Putative universal stress protein (uspA), Pseudomonas aeruginosa

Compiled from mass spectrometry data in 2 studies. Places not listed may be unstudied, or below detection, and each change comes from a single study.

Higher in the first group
GcL lactonase vs inactive SsoPox 5A8 [Pseudomonas aeruginosa PA14 cultures]: 1.5-fold (n=4)
SsoPox W263I plus GcL lactonases vs inactive SsoPox 5A8 [Pseudomonas aeruginosa PA14 cultures]: 1.6-fold (n=4)

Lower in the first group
nutrient-replete growth vs 48 h nitrogen starvation [Pseudomonas aeruginosa UCBPP-PA14 cells in MOPS minimal medium]: 7.5-fold (n=4)